Title: Rattus norvegicus Cadm1 Cell adhesion molecule 1

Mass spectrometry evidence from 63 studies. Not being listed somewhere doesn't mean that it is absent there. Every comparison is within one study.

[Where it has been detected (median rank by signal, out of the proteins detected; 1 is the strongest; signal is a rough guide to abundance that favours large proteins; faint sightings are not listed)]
- retina — #130 of 690 (1 study)
- cultured neuronal cells — #590 of 6300 (1 study)
- lung — #740 of 5100 (3 studies, 610 to 1200)
- neocortex — #620 of 3300 (1 study)
- medial amygdala — #760 of 4500 (1 study)
- Sertoli cells — #770 of 4400 (1 study)
- cerebrospinal fluid — #300 of 480 (1 study)
- frontal cortex — #1100 of 5800 (2 studies, 460 to 1700)
- trigeminal ganglion — #1000 of 4800 (1 study)
- brain — #870 of 3300 (8 studies, middle half 650 to 1100)
- cerebral cortex — #1000 of 3900 (1 study)
- PC12 cells — #1000 of 3700 (2 studies, 540 to 1500)
- hippocampus — #1100 of 4200 (10 studies, middle half 860 to 1200)
- nucleus accumbens — #1300 of 5900 (2 studies, 860 to 1800)
- medial prefrontal cortex — #1200 of 4500 (1 study)
- R28 cells — #1200 of 4200 (1 study)
- lateral septum — #1200 of 3800 (1 study)
- spinal cord — #1600 of 5500 (4 studies, 1400 to 2100)
- spermatids — #1400 of 4200 (1 study)
- neurointermediate lobe of pituitary — #1900 of 7400 (2 studies, 1500 to 2200)
- cortical neurons — #1300 of 3300 (2 studies, 1200 to 1300)
- urine — #980 of 1900 (1 study)
- testis — #1300 of 3000 (4 studies, 890 to 1500)
- heart primordium — #2000 of 7200 (1 study)
- primitive heart tube — #2000 of 7100 (1 study)
- spinal dorsal horn — #1000 of 1700 (1 study)
- spermatocytes — #1600 of 4300 (1 study)
- INS-1 cells — #2200 of 5000 (1 study)
- ovary — #1600 of 2300 (1 study)
- astrocytes — #2200 of 3700 (1 study)
- INS-1E cells — #3800 of 10000 (1 study)
- submandibular gland — #3100 of 4700 (1 study)
- heart — #4700 of 6700 (1 study)

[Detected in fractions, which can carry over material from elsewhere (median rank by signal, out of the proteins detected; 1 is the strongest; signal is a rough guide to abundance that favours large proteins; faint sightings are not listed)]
- cortical neurons, cell surface — #21 of 830 (1 study)
- cultured neuronal cells, culture medium — #140 of 2900 (1 study)
- PC12 cells, culture medium — #130 of 1600 (2 studies, 58 to 200)
- L6 myoblasts, membranes — #320 of 6200 (1 study)
- hippocampus, synaptoneurosomes — #640 of 3800 (1 study)
- brain, synaptic vesicles — #510 of 2300 (2 studies, 340 to 690)
- prefrontal cortex, synaptosomes — #460 of 1800 (1 study)
- striatum, membranes — #580 of 2400 (1 study)
- hippocampus, synaptosomes — #560 of 2100 (1 study)
- INS-1E cells, nucleus — #1500 of 9300 (1 study)
- frontal cortex, synaptosomes — #1400 of 6700 (1 study)

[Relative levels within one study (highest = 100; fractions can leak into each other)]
- brain 100, lung 52, testis 45, spleen 8
- lung 100, testis 74, kidney 15
- fractions of INS-1E cells: nucleus 100, membranes 28, whole 21, cytoplasm 5

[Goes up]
- angiotumoroid (tumor cells plus microvascular fragments) vs microvascular fragment spheroid — angiotumoroids of primary rat breast tumor cells co-cultured with adipose-derived microvascular fragments in low-attachment culture vs spheroids of rat adipose-derived microvascular fragments grown in low-attachment culture — 2.3-fold (n=4)
- ZSF1 obese HFpEF vs WKY control — liver of rats — 2-fold (n=5)
- VAMP7 knockout vs wild type — secreted proteins in the culture medium of rat PC12 cells — 3.7-fold (n=3)
- ATG5 knockout vs wild type — rat PC12 cells (total cell lysate) — 1.7-fold (n=3)

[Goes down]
- 3 days of differentiation vs undifferentiated myoblasts — membrane-enriched fraction of rat L6 myoblast cell line differentiated into myotubes — 2.2-fold (n=3)
- 7-day myotubes vs undifferentiated myoblasts — membrane-enriched fraction of rat L6 myoblast cell line differentiated into myotubes — 3.8-fold (n=3)
- 3D spheroid culture vs 2D monolayer culture — primary cells from DMBA-induced mammary tumours of female Wistar rats, expanded in culture — quantified only in 2D monolayer (n=5)

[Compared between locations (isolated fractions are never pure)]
- brain vs liver — Rattus norvegicus — quantified only in brain (n=3)
- cytoplasm vs total lysate — Rattus norvegicus INS-1E cells — 6.1-fold lower (n=3)
- nucleus vs total lysate — Rattus norvegicus INS-1E cells — 4.5-fold higher (n=3)
- kidney vs lung — Rattus norvegicus — quantified only in lung (n=8, technical repeats)
- liver vs brain — Rattus norvegicus — quantified only in brain (n=8, technical repeats)
- lung vs kidney — Rattus norvegicus — 6.4-fold higher (n=4)
- testis vs liver, both fresh frozen — Rattus norvegicus — quantified only in testis frozen (n=4)
- testis vs kidney — Rattus norvegicus — 5.2-fold higher (n=4)